**PFN2 Profilin in Sus scrofa [I3L660]**

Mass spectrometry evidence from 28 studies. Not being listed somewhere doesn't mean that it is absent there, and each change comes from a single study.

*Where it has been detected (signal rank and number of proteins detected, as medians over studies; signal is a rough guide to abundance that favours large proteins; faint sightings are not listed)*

cerebral cortex | rank 290 of 4600 (1 study)
liver | rank 370 of 5600 (1 study)
caudate nucleus | rank 500 of 5100 (1 study)
fermented sausage (Sus scrofa with Lactococcus lactis) | rank 420 of 1900 (1 study)
skeletal muscle | rank 410 of 1900 (2 studies, 340 to 490)
pancreas | rank 1300 of 6500 (2 studies)
artery | rank 820 of 2100 (1 study)
kidney | rank 1000 of 3300 (1 study)
heart left ventricle | rank 930 of 2400 (2 studies, 830 to 1000)
lung | rank 1200 of 4200 (2 studies)
pancreatic ductal organoids | rank 1700 of 8300 (1 study)
left ventricle | rank 1400 of 5000 (1 study)
right ventricle | rank 1600 of 5000 (1 study)
pituitary gland | rank 1800 of 6400 (1 study)
left atrium | rank 1600 of 5200 (1 study)
lung | rank 1300 of 2800 (2 studies, 480 to 2100)
right atrium | rank 1900 of 5200 (1 study)
heart | rank 1300 of 2400 (1 study)
lung upper lobe | rank 1600 of 2900 (1 study)
lung lower lobe | rank 1700 of 3200 (1 study)
endometrium | rank 2300 of 5100 (1 study)
granulosa cells | rank 2000 of 3700 (2 studies, 1700 to 2400)
airway leukocytes | rank 1700 of 2400 (1 study)
anterior pituitary cells | rank 3700 of 6400 (1 study)

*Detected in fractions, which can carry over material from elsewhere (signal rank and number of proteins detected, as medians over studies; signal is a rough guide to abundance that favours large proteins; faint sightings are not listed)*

kidney, cytosol | rank 140 of 1600 (1 study)
seminal plasma, extracellular vesicles | rank 240 of 1700 (3 studies, 180 to 240)
artery, decellularized extracellular matrix | rank 720 of 2400 (1 study)

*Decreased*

Duchenne muscular dystrophy model (DMD exon 52 deletion) vs wild type, in skeletal muscle (tibialis cranialis) of 3.5-month-old pigs: 1.8× (n=3)

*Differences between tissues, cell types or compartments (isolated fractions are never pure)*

jejunum vs proximal colon, in gastrointestinal mucus of adult pig: 1.4× lower (n=3)